## IPP1 – Isopentenyl-diphosphate Delta-isomerase I, chloroplastic in Arabidopsis thaliana [Q38929]

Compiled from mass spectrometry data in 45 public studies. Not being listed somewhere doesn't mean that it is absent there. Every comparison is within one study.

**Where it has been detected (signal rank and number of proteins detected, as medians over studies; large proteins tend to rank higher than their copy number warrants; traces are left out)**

- cell suspension culture | rank 590 of 4800 (1 study)
- leaf trichomes | rank 480 of 940 (1 study)
- seedling | rank 1200 of 3900 (16 studies, middle half 860 to 1600)
- seed | rank 1700 of 7800 (1 study)
- shoot | rank 1400 of 4400 (5 studies, 900 to 3300)
- leaf | rank 1100 of 3000 (7 studies, 870 to 1300)
- seedling (Arabidopsis thaliana with Actinacidiphila cocklensis) | rank 1000 of 2400 (1 study)
- seedling (Arabidopsis thaliana with Actinacidiphila bryophytorum) | rank 1000 of 2400 (1 study)
- cultured cells | rank 1200 of 3500 (3 studies, 620 to 3000)
- whole plant | rank 1600 of 4600 (5 studies, 800 to 1800)
- leaf epidermis | rank 1600 of 3700 (1 study)
- root | rank 2100 of 5700 (6 studies, 640 to 2900)
- rosette | rank 1900 of 4000 (2 studies, 1400 to 2400)
- leaf epidermis (Arabidopsis thaliana with Fusarium graminearum) | rank 2100 of 3600 (1 study)

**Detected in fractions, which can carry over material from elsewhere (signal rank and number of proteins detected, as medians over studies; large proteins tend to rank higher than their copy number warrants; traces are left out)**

- cell suspension culture, soluble fraction | rank 360 of 6000 (1 study)
- hypocotyl, cytosol | rank 410 of 2900 (1 study)
- seed, polysomes | rank 730 of 6400 (1 study)
- seed, monosomes | rank 1400 of 6300 (1 study)

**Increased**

- imbibed (48 h) vs freshly harvested seeds, polysomal fraction — seeds of Arabidopsis thaliana accession Col-0 — 5.1x (n=3)
- lincomycin vs untreated, in Col-0 — 6-day-old Arabidopsis thaliana Col-0 seedlings — 1.8x (n=3)
- carbon starvation vs control with carbon — Arabidopsis thaliana Col-0 plants — 1.6x (n=4)
- carbon starvation vs control with carbon, in atg5 knockout — Arabidopsis thaliana plants — 1.6x (n=4)
- carbon starvation vs control with carbon, in atg7 knockout — Arabidopsis thaliana plants — 1.7x (n=4)
- carbon starvation vs control with carbon, in atg8 nine-gene mutant — Arabidopsis thaliana plants — 1.6x (n=4)

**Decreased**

- Cvi-0 vs Col-0, imbibed seeds, monosomal fraction — seeds of Arabidopsis thaliana accession Cvi-0 vs seeds of Arabidopsis thaliana accession Col-0 — 2.4x (n=3)
- Cvi-0 vs Col-0, imbibed seeds, polysomal fraction — seeds of Arabidopsis thaliana accession Cvi-0 vs seeds of Arabidopsis thaliana accession Col-0 — 3.8x (n=3)